**APZ42_015848 (Cral/trio domain-containing protein), Daphnia magna**

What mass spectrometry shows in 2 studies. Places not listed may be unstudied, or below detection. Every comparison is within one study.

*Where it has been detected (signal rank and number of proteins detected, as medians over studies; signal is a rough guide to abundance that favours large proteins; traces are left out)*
- gut — rank 370 of 5000 (1 study)
- whole body — rank 580 of 4400 (1 study)
- whole organism — rank 800 of 2300 (1 study)